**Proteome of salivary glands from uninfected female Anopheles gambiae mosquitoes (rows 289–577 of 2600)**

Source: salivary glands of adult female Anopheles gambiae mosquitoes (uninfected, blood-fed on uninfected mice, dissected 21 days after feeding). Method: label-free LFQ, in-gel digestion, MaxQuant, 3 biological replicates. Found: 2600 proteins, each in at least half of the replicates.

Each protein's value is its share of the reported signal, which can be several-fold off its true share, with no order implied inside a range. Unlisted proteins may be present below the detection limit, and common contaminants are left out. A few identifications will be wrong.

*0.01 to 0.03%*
{"Gene name": "Ace", "Protein": "Acetylcholinesterase"}
{"Gene name": "Adk2", "Protein": "Adenylate kinase"}
{"Gene name": "AGAP000007", "Protein": "contactin-like putative cell adhesion molecule"}
{"Gene name": "AGAP000145", "Protein": "E2 ubiquitin-conjugating enzyme E2D, effete"}
{"Gene name": "AGAP000179", "Protein": "Amidophosphoribosyltransferase"}
{"Gene name": "AGAP000300", "Protein": "Bifunctional pyrimidine biosynthesis protein (PyrABCN)"}
{"Gene name": "AGAP000367", "Protein": "glyoxalase domain-containing protein 4"}
{"Gene name": "AGAP000380", "Protein": "5-nucleotidase"}
{"Gene name": "AGAP000399", "Protein": "squid"}
{"Gene name": "AGAP000545", "Protein": "unspecified product"}
{"Gene name": "AGAP000549", "Protein": "2-oxoisovalerate dehydrogenase E2 component (dihydrolipoyl transacylase)"}
{"Gene name": "AGAP000565", "Protein": "thioredoxin reductase"}
{"Gene name": "AGAP000622", "Protein": "unspecified product"}
{"Gene name": "AGAP000627", "Protein": "casein kinase 1, alpha"}
{"Gene name": "AGAP000794", "Protein": "NADH dehydrogenase (ubiquinone) Fe-S protein 2"}
{"Gene name": "AGAP000851", "Protein": "cytochrome c oxidase subunit 6a, mitochrondrial"}
{"Gene name": "AGAP000889", "Protein": "Coactosin-like protein"}
{"Gene name": "AGAP000909", "Protein": "endoplasmic reticulum resident protein 44 precursor"}
{"Gene name": "AGAP000935", "Protein": "mitochondrial processing peptidase"}
{"Gene name": "AGAP000949", "Protein": "transmembrane emp24 domain-containing protein 3 precursor"}
{"Gene name": "AGAP001069", "Protein": "unspecified product"}
{"Gene name": "AGAP001138", "Protein": "F-type H+-transporting ATPase subunit b"}
{"Gene name": "AGAP001257", "Protein": "UTP--glucose-1-phosphate uridylyltransferase"}
{"Gene name": "AGAP001274", "Protein": "40S ribosomal protein S15"}
{"Gene name": "AGAP001306", "Protein": "actin related protein 2/3 complex, subunit 4"}
{"Gene name": "AGAP001313", "Protein": "Muscular protein 20"}
{"Gene name": "AGAP001325", "Protein": "peroxiredoxin 5, atypical 2-Cys peroxiredoxin"}
{"Gene name": "AGAP001381", "Protein": "laminin, beta 1"}
{"Gene name": "AGAP001384", "Protein": "protein kinase A"}
{"Gene name": "AGAP001399", "Protein": "Coatomer subunit beta"}
{"Gene name": "AGAP001419", "Protein": "unspecified product"}
{"Gene name": "AGAP001488", "Protein": "innexin 2"}
{"Gene name": "AGAP001557", "Protein": "solute carrier family 12 (sodium/potassium/chloride transporter), member 2"}
{"Gene name": "AGAP001587", "Protein": "V-type H+-transporting ATPase subunit I"}
{"Gene name": "AGAP001651", "Protein": "26S proteasome 26S non-ATPase subunit N9"}
{"Gene name": "AGAP001662", "Protein": "unspecified product"}
{"Gene name": "AGAP001697", "Protein": "20S proteasome subunit beta 3"}
{"Gene name": "AGAP001711", "Protein": "NADH dehydrogenase (ubiquinone) Fe-S protein 8"}
{"Gene name": "AGAP001751", "Protein": "Oxidation resistance protein"}
{"Gene name": "AGAP001760", "Protein": "protein phosphatase 3, regulatory subunit"}
{"Gene name": "AGAP001902", "Protein": "GTP-binding protein Rheb"}
{"Gene name": "AGAP001919", "Protein": "protein disulfide-isomerase A6"}
{"Gene name": "AGAP001930", "Protein": "heterogeneous nuclear ribonucleoprotein 27C"}
{"Gene name": "AGAP001939", "Protein": "maltase"}
{"Gene name": "AGAP002091", "Protein": "phosphoribosylformylglycinamidine synthase"}
{"Gene name": "AGAP002101", "Protein": "isoleucyl-tRNA synthetase"}
{"Gene name": "AGAP002183", "Protein": "Signal recognition particle subunit SRP68"}
{"Gene name": "AGAP002192", "Protein": "isocitrate dehydrogenase (NAD+)"}
{"Gene name": "AGAP002219", "Protein": ""}
{"Gene name": "AGAP002320", "Protein": "isochorismatase domain-containing protein"}
{"Gene name": "AGAP002364", "Protein": "MICOS complex subunit MIC60"}
{"Gene name": "AGAP002378", "Protein": "Adenylosuccinate lyase"}
{"Gene name": "AGAP002586", "Protein": "glycogen(starch) synthase"}
{"Gene name": "AGAP002654", "Protein": "unspecified product"}
{"Gene name": "AGAP002655", "Protein": "unspecified product"}
{"Gene name": "AGAP002830", "Protein": "C-1-tetrahydrofolate synthase, mitochondrial precursor"}
{"Gene name": "AGAP002945", "Protein": "bifunctional glutamyl/prolyl-tRNA synthetase"}
{"Gene name": "AGAP003016", "Protein": "mesencephalic astrocyte-derived neurotrophic factor homolog"}
{"Gene name": "AGAP003018", "Protein": "dynamin GTPase"}
{"Gene name": "AGAP003021", "Protein": "Clathrin heavy chain"}
{"Gene name": "AGAP003047", "Protein": "ATP-dependent RNA helicase"}
{"Gene name": "AGAP003069", "Protein": "signal peptidase, endoplasmic reticulum-type"}
{"Gene name": "AGAP003136", "Protein": "2-oxoisovalerate dehydrogenase E1 component, alpha subunit"}
{"Gene name": "AGAP003139", "Protein": "serine protease inhibitor (serpin) 9"}
{"Gene name": "AGAP003183", "Protein": "protein transport protein SEC13"}
{"Gene name": "AGAP003477", "Protein": "Chaperonin containing TCP1 subunit 6"}
{"Gene name": "AGAP003553", "Protein": "Transmembrane emp24 protein transport domain containing 9"}
{"Gene name": "AGAP003560", "Protein": "UDP-glucose:glycoprotein glucosyltransferase"}
{"Gene name": "AGAP003638", "Protein": "unspecified product"}
{"Gene name": "AGAP003652", "Protein": "aldehyde dehydrogenase (NAD+)"}
{"Gene name": "AGAP003719", "Protein": "Ferrochelatase"}
{"Gene name": "AGAP003725", "Protein": "Extended synaptotagmin-like protein 2a"}
{"Gene name": "AGAP003785", "Protein": "glucose dehydrogenase (acceptor)"}
{"Gene name": "AGAP003789", "Protein": "flotillin"}
{"Gene name": "AGAP003860", "Protein": "proline dehydrogenase"}
{"Gene name": "AGAP003869", "Protein": "cytosol aminopeptidase"}
{"Gene name": "AGAP004031", "Protein": "mitochondrial electron transfer flavoprotein subunit alpha"}
{"Gene name": "AGAP004055", "Protein": "2-oxoglutarate dehydrogenase E2 component (dihydrolipoamide succinyltransferas"}
{"Gene name": "AGAP004071", "Protein": "fimbrin"}
{"Gene name": "AGAP004097", "Protein": "3-hydroxyisobutyryl-CoA hydrolase, mitochondrial"}
{"Gene name": "AGAP004098", "Protein": "GTP-binding protein SAR1"}
{"Gene name": "AGAP004142", "Protein": "aspartate aminotransferase, cytoplasmic"}
{"Gene name": "AGAP004159", "Protein": "unspecified product"}
{"Gene name": "AGAP004197", "Protein": "6-phosphogluconate dehydrogenase, decarboxylating"}
{"Gene name": "AGAP004227", "Protein": "ADP-ribosylation factor-like protein"}
{"Gene name": "AGAP004335", "Protein": "filamin"}
{"Gene name": "AGAP004352", "Protein": "succinyl-CoA synthetase beta subunit"}
{"Gene name": "AGAP004440", "Protein": "spectrin beta"}
{"Gene name": "AGAP004483", "Protein": "Lethal giant larvae"}
{"Gene name": "AGAP004559", "Protein": "Ras-related protein"}
{"Gene name": "AGAP004592", "Protein": "splicing factor, arginine/serine-rich 4/5/6"}
{"Gene name": "AGAP004593", "Protein": "EH domain-containing protein 1"}
{"Gene name": "AGAP004598", "Protein": "Phosphoserine aminotransferase"}
{"Gene name": "AGAP004739", "Protein": "H/ACA ribonucleoprotein complex subunit 4"}
{"Gene name": "AGAP004747", "Protein": "Uncharacterized protein C05D11.1"}
{"Gene name": "AGAP004801", "Protein": "unspecified product"}
{"Gene name": "AGAP004817", "Protein": "protein lingerer"}
{"Gene name": "AGAP004954", "Protein": "rhythmically expressed gene 2 protein"}
{"Gene name": "AGAP005079", "Protein": "guanine nucleotide-binding protein G(q) alpha subunit"}
{"Gene name": "AGAP005108", "Protein": "Proliferation-associated 2G4"}
{"Gene name": "AGAP005122", "Protein": "UBX domain-containing protein 1"}
{"Gene name": "AGAP005127", "Protein": "RNA-binding protein 15"}
{"Gene name": "AGAP005175", "Protein": "acetyl-CoA carboxylase / biotin carboxylase"}
{"Gene name": "AGAP005246", "Protein": "serine protease inhibitor (serpin) 10"}
{"Gene name": "AGAP005423", "Protein": "26S proteasome alpha 4 subunit"}
{"Gene name": "AGAP005531", "Protein": "programmed cell death 6-interacting protein"}
{"Gene name": "AGAP005569", "Protein": "Protein kinase domain-containing protein"}
{"Gene name": "AGAP005581", "Protein": "3-hydroxyisobutyrate dehydrogenase"}
{"Gene name": "AGAP005608", "Protein": "unspecified product"}
{"Gene name": "AGAP005749", "Protein": "glutathione S-transferase omega class 1"}
{"Gene name": "AGAP005860", "Protein": "phosphoglucomutase"}
{"Gene name": "AGAP005861", "Protein": "Translocon-associated protein subunit beta"}
{"Gene name": "AGAP005894", "Protein": "electron-transferring-flavoprotein dehydrogenase"}
{"Gene name": "AGAP005913", "Protein": "guanine nucleotide-binding protein G(I)/G(S)/G(T) subunit beta-1"}
{"Gene name": "AGAP005929", "Protein": "pyridoxine kinase"}
{"Gene name": "AGAP005937", "Protein": "translation initiation factor eIF-2B subunit delta"}
{"Gene name": "AGAP006096", "Protein": "succinyl-CoA transferase"}
{"Gene name": "AGAP006383", "Protein": "oligosaccharyltransferase complex subunit beta"}
{"Gene name": "AGAP006419", "Protein": "antigen 5 related protein 2"}
{"Gene name": "AGAP006456", "Protein": "NADH dehydrogenase (ubiquinone) Fe-S protein 3"}
{"Gene name": "AGAP006526", "Protein": "unspecified product"}
{"Gene name": "AGAP006570", "Protein": "myo-inositol-1(or 4)-monophosphatase"}
{"Gene name": "AGAP006625", "Protein": "Coatomer subunit epsilon"}
{"Gene name": "AGAP006756", "Protein": "unspecified product"}
{"Gene name": "AGAP006780", "Protein": "isovaleryl-CoA dehydrogenase"}
{"Gene name": "AGAP006879", "Protein": "F-type H+-transporting ATPase subunit e"}
{"Gene name": "AGAP006918", "Protein": "NADH dehydrogenase (ubiquinone) 1 alpha subcomplex 8"}
{"Gene name": "AGAP006996", "Protein": "mitochondrial translation elongation factor TU"}
{"Gene name": "AGAP007104", "Protein": "farnesyl diphosphate synthase"}
{"Gene name": "AGAP007112", "Protein": "Pescadillo homolog"}
{"Gene name": "AGAP007119", "Protein": "Sideroflexin 1,2,3"}
{"Gene name": "AGAP007120", "Protein": "nucleoside-diphosphate kinase"}
{"Gene name": "AGAP007123", "Protein": "sarcosine dehydrogenase"}
{"Gene name": "AGAP007238", "Protein": "acyl-coenzyme A thioesterase 13"}
{"Gene name": "AGAP007325", "Protein": "unspecified product"}
{"Gene name": "AGAP007494", "Protein": "unspecified product"}
{"Gene name": "AGAP007505", "Protein": "vitellogenic carboxypeptidase-like protein"}
{"Gene name": "AGAP007531", "Protein": "2-oxoisovalerate dehydrogenase E1 component, beta subunit"}
{"Gene name": "AGAP007543", "Protein": "thioredoxin peroxidase 3"}
{"Gene name": "AGAP007629", "Protein": "laminin gamma 1"}
{"Gene name": "AGAP007633", "Protein": "solute carrier family 36 (proton-coupled amino acid transporter)"}
{"Gene name": "AGAP007638", "Protein": "oligosaccharyltransferase complex subunit delta (ribophorin II)"}
{"Gene name": "AGAP007684", "Protein": "Tubulointerstitial nephritis antigen"}
{"Gene name": "AGAP007699", "Protein": "GTP-binding nuclear protein Ran"}
{"Gene name": "AGAP007727", "Protein": "cullin 4"}
{"Gene name": "AGAP007780", "Protein": "NADH dehydrogenase (ubiquinone) 1 beta subcomplex 10"}
{"Gene name": "AGAP007901", "Protein": "Ras-related protein Rab-5C"}
{"Gene name": "AGAP007918", "Protein": "xanthine dehydrogenase/oxidase"}
{"Gene name": "AGAP007925", "Protein": "Ralgapb"}
{"Gene name": "AGAP008307", "Protein": "unspecified product"}
{"Gene name": "AGAP008503", "Protein": "unspecified product"}
{"Gene name": "AGAP008596", "Protein": "long-chain-fatty-acid--CoA ligase ACSBG"}
{"Gene name": "AGAP008761", "Protein": "translocon-associated protein subunit gamma"}
{"Gene name": "AGAP008769", "Protein": "very long chain acyl-CoA dehydrogenase"}
{"Gene name": "AGAP008783", "Protein": "Arginase"}
{"Gene name": "AGAP008794", "Protein": "unspecified product"}
{"Gene name": "AGAP008803", "Protein": "unspecified product"}
{"Gene name": "AGAP008837", "Protein": "20S proteasome subunit beta 4"}
{"Gene name": "AGAP008843", "Protein": "Aquaporin 1"}
{"Gene name": "AGAP008879", "Protein": "unspecified product"}
{"Gene name": "AGAP008929", "Protein": "threonyl-tRNA synthetase"}
{"Gene name": "AGAP008955", "Protein": "ubiquinol-cytochrome c reductase iron-sulfur subunit"}
{"Gene name": "AGAP009033", "Protein": "heme peroxidase 2"}
{"Gene name": "AGAP009036", "Protein": "solute carrier family 9 (sodium/hydrogen exchanger), member 3"}
{"Gene name": "AGAP009076", "Protein": "carnitine O-acetyltransferase"}
{"Gene name": "AGAP009172", "Protein": "prolyl oligopeptidase"}
{"Gene name": "AGAP009182", "Protein": "protein transport protein SEC61 subunit alpha"}
{"Gene name": "AGAP009201", "Protein": "collagen type IV alpha"}
{"Gene name": "AGAP009224", "Protein": "unspecified product"}
{"Gene name": "AGAP009271", "Protein": "26S proteasome beta 1 subunit"}
{"Gene name": "AGAP009291", "Protein": "Coatomer subunit gamma"}
{"Gene name": "AGAP009323", "Protein": "prohibitin 1"}
{"Gene name": "AGAP009431", "Protein": "40S ribosomal protein S21"}
{"Gene name": "AGAP009443", "Protein": "excitatory amino acid transporter 3"}
{"Gene name": "AGAP009604", "Protein": "unspecified product"}
{"Gene name": "AGAP009638", "Protein": "unspecified product"}
{"Gene name": "AGAP009896", "Protein": "proton-coupled amino acid transporter"}
{"Gene name": "AGAP009920", "Protein": "60S ribosomal protein L37a"}
{"Gene name": "AGAP010025", "Protein": "Rab GDP dissociation inhibitor beta"}
{"Gene name": "AGAP010039", "Protein": "NADH dehydrogenase"}
{"Gene name": "AGAP010065", "Protein": "60S ribosomal protein L12"}
{"Gene name": "AGAP010172", "Protein": "protein phosphatase 2 (formerly 2A), catalytic subunit"}
{"Gene name": "AGAP010174", "Protein": "oligosaccharyltransferase complex subunit alpha (ribophorin I)"}
{"Gene name": "AGAP010228", "Protein": "3-methylcrotonyl-CoA carboxylase alpha subunit"}
{"Gene name": "AGAP010251", "Protein": "coatomer protein complex, subunit alpha (xenin)"}
{"Gene name": "AGAP010252", "Protein": "60S ribosomal protein L23"}
{"Gene name": "AGAP010298", "Protein": "V-type H+-transporting ATPase subunit D"}
{"Gene name": "AGAP010331", "Protein": "heat shock protein 110kDa"}
{"Gene name": "AGAP010429", "Protein": "succinate dehydrogenase (ubiquinone) flavoprotein subunit"}
{"Gene name": "AGAP010509", "Protein": "organic cation transporter 3"}
{"Gene name": "AGAP010517", "Protein": "manganese-iron superoxide dismutase 1"}
{"Gene name": "AGAP010557", "Protein": "B-cell receptor-associated protein 31"}
{"Gene name": "AGAP010718", "Protein": "20S proteasome subunit beta 5"}
{"Gene name": "AGAP010719", "Protein": "unspecified product"}
{"Gene name": "AGAP010792", "Protein": "NADH dehydrogenase (ubiquinone) 1 alpha subcomplex 9"}
{"Gene name": "AGAP010892", "Protein": "Synaptic vesicle glycoprotein 2B"}
{"Gene name": "AGAP011051", "Protein": "aldehyde reductase"}
{"Gene name": "AGAP011053", "Protein": "unspecified product"}
{"Gene name": "AGAP011126", "Protein": "spermidine synthase"}
{"Gene name": "AGAP011130", "Protein": "NADH dehydrogenase (ubiquinone) 1 alpha subcomplex 10"}
{"Gene name": "AGAP011166", "Protein": "Serine/threonine-protein phosphatase"}
{"Gene name": "AGAP011190", "Protein": "eukaryotic translation initiation factor 2 subunit alpha"}
{"Gene name": "AGAP011329", "Protein": "acetyl-CoA C-acetyltransferase"}
{"Gene name": "AGAP011347", "Protein": "Arylsulfatase b"}
{"Gene name": "AGAP011447", "Protein": "protein DEK"}
{"Gene name": "AGAP011551", "Protein": "protein transport protein SEC31"}
{"Gene name": "AGAP011580", "Protein": "Eukaryotic translation initiation factor 3 subunit K"}
{"Gene name": "AGAP011730", "Protein": "ADP-ribosylation factor-like protein 1"}
{"Gene name": "AGAP011732", "Protein": "palmitoyltransferase ZDHHC17"}
{"Gene name": "AGAP011797", "Protein": "unspecified product"}
{"Gene name": "AGAP011872", "Protein": "UBA_e1_C domain-containing protein"}
{"Gene name": "AGAP012008", "Protein": "unspecified product"}
{"Gene name": "AGAP012097", "Protein": "mitochondrial 2-oxoglutarate/malate transporter (solute carrier family 25)"}
{"Gene name": "AGAP012167", "Protein": "phosphoglucose isomerase (glucose-6-phosphate isomerase)"}
{"Gene name": "AGAP012380", "Protein": "small nuclear ribonucleoprotein D3"}
{"Gene name": "AGAP012577", "Protein": "unspecified product"}
{"Gene name": "AGAP012587", "Protein": "unspecified product"}
{"Gene name": "AGAP012756", "Protein": "ER lumen protein retaining receptor"}
{"Gene name": "AGAP012953", "Protein": "epidermal retinal dehydrogenase"}
{"Gene name": "AGAP028143", "Protein": "Signal peptidase complex subunit 3"}
{"Gene name": "AGAP028364", "Protein": "cytochrome c oxidase subunit I"}
{"Gene name": "AGAP029234", "Protein": "unspecified product"}
{"Gene name": "AGAP029365", "Protein": "unspecified product"}
{"Gene name": "AGAP029473", "Protein": "unspecified product"}
{"Gene name": "AGAP029508", "Protein": "unspecified product"}
{"Gene name": "AGAP029564", "Protein": "unspecified product"}
{"Gene name": "AGAP029602", "Protein": "unspecified product"}
{"Gene name": "AGAP029868", "Protein": "unspecified product"}
{"Gene name": "AgaP_AGAP004551", "Protein": "Gamma-interferon-inducible lysosomal thiol reductase-like protein"}
{"Gene name": "Ahcy13", "Protein": "Adenosylhomocysteinase"}
{"Gene name": "alpha-Adaptin", "Protein": "AP-2 complex subunit alpha"}
{"Gene name": "Cdc42", "Protein": "Cdc42 homolog"}
{"Gene name": "eIF3-S7", "Protein": "Eukaryotic translation initiation factor 3 subunit D"}
{"Gene name": "GstD1", "Protein": "Glutathione S-transferase 1, isoform C"}
{"Gene name": "Tctp", "Protein": "Translationally-controlled tumor protein homolog"}

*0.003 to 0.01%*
{"Symbol": "AGAP000022", "Name": "amino acid transporter protein"}
{"Symbol": "AGAP000331", "Name": "low density lipoprotein-related protein 2"}
{"Symbol": "AGAP000470", "Name": "Probable methylthioribulose-1-phosphate dehydratase"}
{"Symbol": "AGAP000862", "Name": "alpha 1,3-glucosidase"}
{"Symbol": "AGAP000958", "Name": "calcium-binding mitochondrial carrier protein Aralar1"}
{"Symbol": "AGAP001124", "Name": "Aminomethyltransferase"}
{"Symbol": "AGAP001299", "Name": "mannose-1-phosphate guanylyltransferase"}
{"Symbol": "AGAP001759", "Name": "protein transport protein SEC23"}
{"Symbol": "AGAP001951", "Name": "butyryl-CoA dehydrogenase"}
{"Symbol": "AGAP002396", "Name": "dolichyl-diphosphooligosaccharide--protein glycosyltransferase"}
{"Symbol": "AGAP002401", "Name": "V-type H+-transporting ATPase subunit E"}
{"Symbol": "AGAP002761", "Name": "3-methylcrotonyl-CoA carboxylase beta subunit"}
{"Symbol": "AGAP002890", "Name": "Lipid storage droplets surface-binding protein 1"}
{"Symbol": "AGAP003119", "Name": "translation initiation factor 1A"}
{"Symbol": "AGAP003614", "Name": "unspecified product"}
{"Symbol": "AGAP003711", "Name": "V-type H+-transporting ATPase subunit I"}
{"Symbol": "AGAP003769", "Name": "importin beta-3"}
{"Symbol": "AGAP003879", "Name": "vacuolar H+ ATPase AC45 accessory subunit"}
{"Symbol": "AGAP003935", "Name": "26S proteasome alpha 1 subunit"}
{"Symbol": "AGAP004283", "Name": "AP-1 complex subunit sigma 1/2"}
{"Symbol": "AGAP004437", "Name": "Glycerol-3-phosphate dehydrogenase"}
{"Symbol": "AGAP004798", "Name": "Coatomer protein complex, subunit beta 2"}
{"Symbol": "AGAP005076", "Name": "bridging integrator"}
{"Symbol": "AGAP005404", "Name": "lectin, mannose-binding 1"}
{"Symbol": "AGAP006607", "Name": "Eukaryotic translation initiation factor 3 subunit I"}
{"Symbol": "AGAP006668", "Name": "squid"}
{"Symbol": "AGAP006715", "Name": "serine/threonine-protein kinase OSR1/STK39"}
{"Symbol": "AGAP006733", "Name": "THO complex subunit 4"}
{"Symbol": "AGAP007246", "Name": "small nuclear ribonucleoprotein D1"}
{"Symbol": "AGAP007258", "Name": "aconitate hydratase 1 / homoaconitase"}
{"Symbol": "AGAP007474", "Name": "Talin-1"}
{"Symbol": "AGAP007500", "Name": "lachesin"}
{"Symbol": "AGAP007545", "Name": "Contactin associated protein-like 2"}
{"Symbol": "AGAP008265", "Name": "seryl-tRNA synthetase"}
{"Symbol": "AGAP008297", "Name": "leucyl-tRNA synthetase"}
{"Symbol": "AGAP008849", "Name": "D-3-phosphoglycerate dehydrogenase"}
{"Symbol": "AGAP009075", "Name": "ATP-dependent RNA helicase UAP56/SUB2"}
{"Symbol": "AGAP009197", "Name": "glutathione S-transferase epsilon class 3"}
{"Symbol": "AGAP009204", "Name": "Eukaryotic translation initiation factor 3 subunit H"}
{"Symbol": "AGAP009786", "Name": "phosphoribosylamine--glycine ligase / phosphoribosylglycinamide formyltransfer"}
{"Symbol": "AGAP010087", "Name": "phosphatidylinositol-binding clathrin assembly protein"}
{"Symbol": "AGAP010733", "Name": "Vanin-like protein 1"}
{"Symbol": "AGAP010821", "Name": "unspecified product"}
{"Symbol": "AGAP010934", "Name": "unspecified product"}
{"Symbol": "AGAP011050", "Name": "aldehyde reductase"}
{"Symbol": "AGAP011060", "Name": "calcium binding protein 39"}
{"Symbol": "AGAP011077", "Name": "40S ribosomal protein S12"}
{"Symbol": "AGAP011157", "Name": "cytosolic prostaglandin-E synthase"}
{"Symbol": "AGAP011315", "Name": "unspecified product"}
{"Symbol": "AGAP011914", "Name": "unspecified product"}
{"Symbol": "AGAP012072", "Name": "lactoylglutathione lyase"}
{"Symbol": "eIF3-S5", "Name": "Eukaryotic translation initiation factor 3 subunit F"}
{"Symbol": "eIF3-S6", "Name": "Eukaryotic translation initiation factor 3 subunit E"}
{"Symbol": "mt:ND1", "Name": "NADH-ubiquinone oxidoreductase chain 1"}